# Whole-cell proteome of Pseudomonas aeruginosa PAO1 grown in minimal medium with and without added zinc [1-302 of 1817]

Cultures of Pseudomonas aeruginosa MPAO1 and a cntM knockout were grown to mid-log phase in M9 minimal medium, either without zinc or with 14.2 µM zinc added. CntM is needed to make pseudopaline, a metallophore the bacterium secretes to capture zinc. Whole-cell lysates were digested with trypsin and analysed by data-dependent LC-MS/MS, and all strains and zinc conditions are pooled here.

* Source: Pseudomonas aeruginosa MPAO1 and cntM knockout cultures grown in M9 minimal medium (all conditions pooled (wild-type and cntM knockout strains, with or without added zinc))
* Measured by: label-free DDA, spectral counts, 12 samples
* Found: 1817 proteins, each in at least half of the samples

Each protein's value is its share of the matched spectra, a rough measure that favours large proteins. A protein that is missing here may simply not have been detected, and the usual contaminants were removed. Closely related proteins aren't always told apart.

Rank,Id,Description,Abundance (ppm)
1,oprB,Porin B,25000
2,tufA,Elongation factor Tu,23000
3,oprF,Outer membrane porin F,21000
4,fusA,Elongation factor G 1,17000
5,rpsA,Small ribosomal subunit protein bS1,16000
6,acnB,Aconitate hydratase B,14000
7,rpoC,DNA-directed RNA polymerase subunit beta',14000
8,rpoB,DNA-directed RNA polymerase subunit beta,13000
9,groEL,Chaperonin GroEL,12000
10,oprD,Porin D,9700
11,aceE,Pyruvate dehydrogenase E1 component,8900
12,pnp,Polyribonucleotide nucleotidyltransferase,8100
13,rplY,Large ribosomal subunit protein bL25,7800
14,pal,Peptidoglycan-associated lipoprotein,7700
15,atpD,ATP synthase subunit beta,7400
16,dnaK,Chaperone protein DnaK,7100
17,glnA,Glutamine synthetase,6500
18,sucD,Succinate--CoA ligase [ADP-forming] subunit alpha,6200
19,NP_251880.1,sugar ABC transporter substrate-binding protein,6100
20,rplD,Large ribosomal subunit protein uL4,5900
21,NP_251666.1,ribonuclease E,5800
22,ilvC,Ketol-acid reductoisomerase (NADP(+)),5800
23,fliC,B-type flagellin,5700
24,sucC,Succinate--CoA ligase [ADP-forming] subunit beta,5700
25,rplB,Large ribosomal subunit protein uL2,5700
26,NP_250274.1,succinate dehydrogenase flavoprotein subunit,5600
27,tig,Trigger factor,5600
28,infB,Translation initiation factor IF-2,5400
29,NP_251313.1,isocitrate dehydrogenase,5400
30,NP_251450.1,hypothetical protein PA2760,5400
31,NP_251877.1,ABC transporter ATP-binding protein,5300
32,atpA,ATP synthase subunit alpha,5200
33,lpdG,Dihydrolipoyl dehydrogenase,5200
34,NP_250276.1,2-oxoglutarate dehydrogenase subunit E1,4800
35,rplX,Large ribosomal subunit protein uL24,4800
36,aceF,Dihydrolipoyllysine-residue acetyltransferase component of pyruvate dehydrogenase complex,4600
37,rpsD,Small ribosomal subunit protein uS4,4500
38,tsf,Elongation factor Ts,4500
39,NP_251013.1,glyceraldehyde-3-phosphate dehydrogenase,4500
40,rpsC,Small ribosomal subunit protein uS3,4400
41,rpoA,DNA-directed RNA polymerase subunit alpha,4400
42,NP_250461.1,phosphoenolpyruvate synthase,4300
43,rpmF,Large ribosomal subunit protein bL32,4200
44,pilA,Type IV major pilin protein PilA,4200
45,rplE,Large ribosomal subunit protein uL5,4100
46,arcA,Arginine deiminase,3900
47,NP_253723.1,glutamate synthase subunit alpha,3800
48,NP_254122.1,pyruvate carboxylase subunit B,3800
49,zwf,Glucose-6-phosphate 1-dehydrogenase,3700
50,rpsB,Small ribosomal subunit protein uS2,3700
51,oprI,Major outer membrane lipoprotein,3600
52,htpG,Chaperone protein HtpG,3500
53,rplI,Large ribosomal subunit protein bL9,3500
54,nuoG,NADH-quinone oxidoreductase subunit G,3500
55,NP_253733.1,malic enzyme,3500
56,arcB,"Ornithine carbamoyltransferase, catabolic",3400
57,rplF,Large ribosomal subunit protein uL6,3300
58,NP_251691.1,glyceraldehyde-3-phosphate dehydrogenase,3300
59,edd,Phosphogluconate dehydratase,3300
60,carB,Carbamoyl phosphate synthase large chain,3200
61,NP_251885.1,glyceraldehyde 3-phosphate dehydrogenase,3200
62,sucB,Dihydrolipoyllysine-residue succinyltransferase component of 2-oxoglutarate dehydrogenase complex,3100
63,rplA,Large ribosomal subunit protein uL1,3100
64,etfA,Electron transfer flavoprotein subunit alpha,3000
65,gltA,Citrate synthase,3000
66,NP_249847.1,ribonucleotide-diphosphate reductase subunit alpha,3000
67,purL,Phosphoribosylformylglycinamidine synthase,2900
68,NP_252459.1,inosine 5'-monophosphate dehydrogenase,2800
69,gyrA,DNA gyrase subunit A,2800
70,secA,Protein translocase subunit SecA,2800
71,PA2953,Electron transfer flavoprotein-ubiquinone oxidoreductase,2600
72,rplC,Large ribosomal subunit protein uL3,2600
73,PA3922,Uncharacterized protein PA3922,2500
74,lptD,LPS-assembly protein LptD,2500
75,NP_248829.1,alkyl hydroperoxide reductase,2400
76,alaS,Alanine--tRNA ligase,2400
77,NP_249239.1,transketolase,2400
78,NP_249578.1,acetyl-CoA synthetase,2400
79,metK,S-adenosylmethionine synthase,2400
80,aspS,Aspartate--tRNA(Asp/Asn) ligase,2300
81,prs,Ribose-phosphate pyrophosphokinase,2300
82,eno,Enolase,2300
83,NP_253433.1,transcription elongation factor NusA,2300
84,etfB,Electron transfer flavoprotein subunit beta,2300
85,pyrG,CTP synthase,2300
86,NP_253804.1,regulatory protein TypA,2300
87,rplR,Large ribosomal subunit protein uL18,2300
88,NP_249472.1,hypothetical protein PA0781,2200
89,NP_251314.1,isocitrate dehydrogenase,2200
90,rplM,Large ribosomal subunit protein uL13,2200
91,accC,Biotin carboxylase,2100
92,rplQ,Large ribosomal subunit protein bL17,2100
93,purA,Adenylosuccinate synthetase,2100
94,NP_251999.1,hypothetical protein PA3309,2100
95,NP_251184.1,resistance-nodulation-cell division (RND) multidrug efflux transporter MexF,2100
96,NP_253060.1,insulin-cleaving metalloproteinase outer membrane protein,2100
97,argG,Argininosuccinate synthase,2100
98,rpoD,RNA polymerase sigma factor RpoD,2100
99,pilQ,Fimbrial assembly protein PilQ,2100
100,hupB,DNA-binding protein HU-beta,2100
101,NP_251183.1,resistance-nodulation-cell division (RND) multidrug efflux membrane fusion protein MexE,2000
102,topA,DNA topoisomerase 1,2000
103,gyrB,DNA gyrase subunit B,2000
104,rpsS,Small ribosomal subunit protein uS19,2000
105,gdhB,NAD-specific glutamate dehydrogenase,2000
106,NP_249119.1,ATP-dependent RNA helicase,2000
107,rho,Transcription termination factor Rho,2000
108,atpG,ATP synthase gamma chain,1900
109,katA,Catalase A,1900
110,ilvD,Dihydroxy-acid dehydratase,1900
111,rpsQ,Small ribosomal subunit protein uS17,1800
112,ileS,Isoleucine--tRNA ligase,1800
113,rpsM,Small ribosomal subunit protein uS13,1800
114,NP_252219.1,peroxidase,1800
115,NP_253023.1,fumarase,1800
116,valS,Valine--tRNA ligase,1800
117,dnaN,Beta sliding clamp,1700
118,NP_253285.1,ABC transporter ATP-binding protein,1700
119,NP_250494.1,Lon protease,1700
120,pckA,Phosphoenolpyruvate carboxykinase (ATP),1700
121,NP_248982.1,anaerobically-induced outer membrane porin OprE,1700
122,fba,Fructose-bisphosphate aldolase,1700
123,NP_250529.1,sulfite reductase,1700
124,NP_250787.1,flavin-binding monooxygenase,1700
125,ahcY,Adenosylhomocysteinase,1700
126,groES,Co-chaperonin GroES,1700
127,NP_249702.1,hypothetical protein PA1011,1700
128,NP_252609.1,metal transporting P-type ATPase,1700
129,ansB,Glutaminase-asparaginase,1700
130,rpsE,Small ribosomal subunit protein uS5,1700
131,NP_252688.1,D-ala-D-ala-carboxypeptidase,1700
132,rpsG,Small ribosomal subunit protein uS7,1600
133,NP_250496.1,peptidyl-prolyl cis-trans isomerase D,1600
134,NP_251952.1,FkbP-type peptidyl-prolyl cis-trans isomerase,1600
135,pepA,Cytosol aminopeptidase,1600
136,clpX,ATP-dependent Clp protease ATP-binding subunit ClpX,1600
137,rplO,Large ribosomal subunit protein uL15,1600
138,NP_253439.1,cell division protein FtsH,1600
139,NP_249104.1,chemotactic signal transduction system protein,1600
140,wbpA,UDP-N-acetyl-D-glucosamine 6-dehydrogenase,1600
141,proS,Proline--tRNA ligase,1600
142,pctA,Methyl-accepting chemotaxis protein PctA,1600
143,rplV,Large ribosomal subunit protein uL22,1600
144,rpsU,Small ribosomal subunit protein bS21,1600
145,leuA,2-isopropylmalate synthase,1500
146,rplP,Large ribosomal subunit protein uL16,1500
147,NP_249147.1,cold-shock protein,1500
148,lysS,Lysine--tRNA ligase,1500
149,NP_253278.1,glutamate dehydrogenase,1500
150,NP_253019.1,pyruvate kinase,1500
151,rpsF,Small ribosomal subunit protein bS6,1500
152,aspC,Aspartate aminotransferase,1500
153,rplU,Large ribosomal subunit protein bL21,1500
154,leuS,Leucine--tRNA ligase,1500
155,NP_249007.1,D-3-phosphoglycerate dehydrogenase,1500
156,tolB,Tol-Pal system protein TolB,1500
157,fimV,Motility hub protein FimV,1500
158,ndk,Nucleoside diphosphate kinase,1500
159,thrS,Threonine--tRNA ligase,1400
160,NP_251728.1,porin,1400
161,pheT,Phenylalanine--tRNA ligase beta subunit,1400
162,NP_251704.1,fatty acid oxidation complex subunit alpha,1400
163,braC,"Leucine-, isoleucine-, valine-, threonine-, and alanine-binding protein",1400
164,NP_254123.1,acetyl-CoA carboxylase subunit alpha,1400
165,PA1342,L-glutamate/L-aspartate-binding protein,1400
166,spuD,Putrescine-binding periplasmic protein SpuD,1400
167,rpmB,Large ribosomal subunit protein bL28,1400
168,glcB,Malate synthase G,1400
169,NP_254009.2,phosphomannomutase,1400
170,rplN,Large ribosomal subunit protein uL14,1300
171,guaA,GMP synthase [glutamine-hydrolyzing],1300
172,rpsJ,Small ribosomal subunit protein uS10,1300
173,clpB,Chaperone protein ClpB,1300
174,leuC,3-isopropylmalate dehydratase large subunit,1300
175,nuoC,NADH-quinone oxidoreductase subunit C/D,1300
176,NP_253624.1,exoribonuclease R,1300
177,NP_253384.1,acetolactate synthase 3 catalytic subunit,1300
178,NP_250300.1,3-oxoacyl-ACP synthase,1300
179,glyA3,Serine hydroxymethyltransferase 3,1300
180,pilJ,Protein PilJ,1300
181,NP_251773.1,aminopeptidase,1300
182,NP_253722.1,glutamate synthase subunit beta,1300
183,NP_251947.1,tail-specific protease,1300
184,NP_253747.1,polyhydroxyalkanoate synthesis protein PhaF,1300
185,bamB,Outer membrane protein assembly factor BamB,1200
186,NP_251310.1,ATP-binding protease component ClpA,1200
187,thiC,Phosphomethylpyrimidine synthase,1200
188,purH,Bifunctional purine biosynthesis protein PurH,1200
189,cysNC,Bifunctional enzyme CysN/CysC,1200
190,NP_251989.1,long-chain-fatty-acid--CoA ligase,1200
191,pgk,Phosphoglycerate kinase,1200
192,yidC,Membrane protein insertase YidC,1200
193,NP_253209.1,ornithine decarboxylase,1200
194,purF,Amidophosphoribosyltransferase,1200
195,fabY,Beta-ketoacyl-[acyl-carrier-protein] synthase FabY,1200
196,NP_253266.1,ATP-dependent protease,1200
197,ilvE,Branched-chain-amino-acid aminotransferase,1200
198,NP_253629.1,protease subunit HflK,1200
199,NP_253171.1,rod shape-determining protein MreB,1200
200,acnA,Aconitate hydratase A,1200
201,infC,Translation initiation factor IF-3,1200
202,NP_253763.1,ABC transporter,1200
203,NP_253113.1,hypothetical protein PA4423,1200
204,nirS,Nitrite reductase,1200
205,sthA,Soluble pyridine nucleotide transhydrogenase,1100
206,NP_252612.1,hypothetical protein PA3923,1100
207,metH,Methionine synthase,1100
208,rplS,Large ribosomal subunit protein bL19,1100
209,NP_252017.1,non-ribosomal peptide synthetase,1100
210,fabV,Enoyl-[acyl-carrier-protein] reductase [NADH],1100
211,purD,Phosphoribosylamine--glycine ligase,1100
212,NP_253389.1,hypothetical protein PA4701,1100
213,NP_252338.1,outer membrane protein Opr86,1100
214,secD,Protein translocase subunit SecD,1100
215,NP_252677.1,hypothetical protein PA3988,1100
216,efp,Elongation factor P,1100
217,NP_250275.1,succinate dehydrogenase iron-sulfur subunit,1100
218,rpsI,Small ribosomal subunit protein uS9,1100
219,estA,Esterase EstA,1000
220,fpr,Ferredoxin--NADP reductase,1000
221,PA4489,Alpha-2-macroglobulin homolog,1000
222,NP_249457.1,serine protease MucD,1000
223,purB,Adenylosuccinate lyase,1000
224,mexB,Multidrug resistance protein MexB,1000
225,rplT,Large ribosomal subunit protein bL20,1000
226,NP_254026.1,hypothetical protein PA5339,1000
227,thrC,Threonine synthase,1000
228,NP_250243.1,cytochrome C oxidase cbb3-type subunit CcoP,1000
229,rpsH,Small ribosomal subunit protein uS8,990
230,NP_254184.1,ribonucleoside-diphosphate reductase,990
231,wbpB,UDP-N-acetyl-2-amino-2-deoxy-D-glucuronate oxidase,990
232,metG,Methionine--tRNA ligase,990
233,NP_251181.1,oxidoreductase,990
234,NP_251068.1,aldehyde dehydrogenase,990
235,NP_251152.1,hypothetical protein PA2462,970
236,wbpE,UDP-2-acetamido-2-deoxy-3-oxo-D-glucuronate aminotransferase,960
237,NP_252756.1,outer membrane protein OprG,960
238,NP_252752.1,hypothetical protein PA4063,960
239,fabG,3-oxoacyl-[acyl-carrier-protein] reductase FabG,960
240,ftsZ,Cell division protein FtsZ,960
241,NP_251324.1,isocitrate lyase,950
242,NP_253821.1,carboxyl-terminal protease,950
243,glnS,Glutamine--tRNA ligase,940
244,nuoF,NADH-quinone oxidoreductase subunit F,940
245,NP_250925.1,biofilm formation protein PslE,930
246,NP_253692.1,carbamoyl transferase,930
247,purM,Phosphoribosylformylglycinamidine cyclo-ligase,920
248,NP_249279.1,hypothetical protein PA0588,920
249,rplK,Large ribosomal subunit protein uL11,910
250,NP_249850.1,cold-shock protein,900
251,ppk,Polyphosphate kinase,900
252,NP_252525.1,hypothetical protein PA3836,900
253,glyS,Glycine--tRNA ligase beta subunit,900
254,adk,Adenylate kinase,870
255,asd,Aspartate-semialdehyde dehydrogenase,870
256,NP_251425.1,restriction-modification system protein,870
257,NP_250980.1,glucose dehydrogenase,870
258,NP_252405.1,hypothetical protein PA3716,870
259,ambE,AMB antimetabolite synthetase AmbE,860
260,mexA,Multidrug resistance protein MexA,860
261,recA,Protein RecA,860
262,frr,Ribosome-recycling factor,860
263,NP_249846.1,ribonucleotide-diphosphate reductase subunit beta,850
264,NP_250149.1,two-component sensor,850
265,uvrA,UvrABC system protein A,840
266,NP_253833.1,hypothetical protein PA5146,840
267,mqo2,Probable malate:quinone oxidoreductase 2,840
268,NP_248760.1,hypothetical protein PA0070,840
269,lysC,Aspartokinase,840
270,gatA,Glutamyl-tRNA(Gln) amidotransferase subunit A,840
271,surA,Chaperone SurA,830
272,cysP,Thiosulfate-binding protein,830
273,hom,Homoserine dehydrogenase,820
274,gatB,Aspartyl/glutamyl-tRNA(Asn/Gln) amidotransferase subunit B,820
275,NP_252435.1,signal recognition particle protein Ffh,810
276,carA,Carbamoyl phosphate synthase small chain,810
277,NP_250922.1,biofilm formation protein PslB,810
278,PA4913,Amino acid binding protein,800
279,iscS,Cysteine desulfurase IscS,800
280,nusG,Transcription termination/antitermination protein NusG,800
281,ribH,"6,7-dimethyl-8-ribityllumazine synthase",800
282,wbpI,"UDP-2,3-diacetamido-2,3-dideoxy-D-glucuronate 2-epimerase",800
283,dnaJ,Chaperone protein DnaJ,800
284,lpxC,UDP-3-O-acyl-N-acetylglucosamine deacetylase,790
285,rplJ,Large ribosomal subunit protein uL10,790
286,NP_251185.1,multidrug efflux outer membrane protein OprN,790
287,NP_253323.1,chemotaxis transducer,790
288,eda,2-dehydro-3-deoxy-phosphogluconate aldolase,790
289,NP_251934.1,cell division inhibitor MinD,790
290,pctC,Methyl-accepting chemotaxis protein PctC,790
291,vfr,cAMP-activated global transcriptional regulator Vfr,790
292,lepA,Elongation factor 4,790
293,NP_249744.1,hypothetical protein PA1053,790
294,nadE,NH(3)-dependent NAD(+) synthetase,770
295,ftsA,Cell division protein FtsA,770
296,NP_249114.1,hypothetical protein PA0423,770
297,opgG,Glucans biosynthesis protein G,770
298,pncB1,Nicotinate phosphoribosyltransferase 1,770
299,cysD,Sulfate adenylyltransferase subunit 2,760
300,accA,Acetyl-coenzyme A carboxylase carboxyl transferase subunit alpha,760
301,NP_250380.1,hypothetical protein PA1689,750
302,NP_253235.1,competence protein ComL,750

The most abundant proteins are outer-membrane porins (OprB, OprF, OprD), the translation machinery (EF-Tu, EF-G, ribosomal proteins), RNA polymerase subunits, GroEL, and central carbon and TCA-cycle enzymes, as expected for growing cells. Surface appendage proteins, flagellin FliC and the type IV pilin PilA, also rank high. Spectral counting compresses the range between abundant and rare proteins, so values near the bottom are less precise.